# Dihydroorotate dehydrogenase (quinone) (SAOUHSC_02909), Staphylococcus aureus

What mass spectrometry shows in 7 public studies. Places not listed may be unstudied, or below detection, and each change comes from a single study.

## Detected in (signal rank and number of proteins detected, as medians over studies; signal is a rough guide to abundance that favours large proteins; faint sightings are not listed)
  cultured cells; no. 530 of 1500 (5 studies, 160 to 860)

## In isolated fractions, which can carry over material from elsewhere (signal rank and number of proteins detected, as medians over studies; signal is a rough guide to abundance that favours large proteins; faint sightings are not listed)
  cultured cells, cell surface; no. 170 of 750 (1 study)

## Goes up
  A549 cell infection environment vs TSB medium, in ciprofloxacin-sensitive Staphylococcus aureus (strain NCTC 8325 background): 2.8-fold (n=3)
  ciprofloxacin-resistant vs ciprofloxacin-sensitive strain, both in TSB medium, in ciprofloxacin-resistant Staphylococcus aureus (strain NCTC 8325 background) vs ciprofloxacin-sensitive Staphylococcus aureus (strain NCTC 8325 background): 2-fold (n=3)
  monensin-resistant mutant 2 vs susceptible parent strain, in Staphylococcus aureus USA300 JE2 strains grown in Mueller-Hinton broth: 1.5-fold (n=2)
  monensin-resistant mutant 3 vs susceptible parent strain, in Staphylococcus aureus USA300 JE2 strains grown in Mueller-Hinton broth: 1.8-fold (n=2)
  monensin-resistant mutant 4 vs susceptible parent strain, in Staphylococcus aureus USA300 JE2 strains grown in Mueller-Hinton broth: 1.3-fold (n=2)
  TiO2 nanotube surface vs plain 3D-printed titanium surface, in Staphylococcus aureus NCTC 8325 bacteria adhered to 3D-printed Ti-6Al-4V ELI surfaces for 8 h: 3-fold (n=3)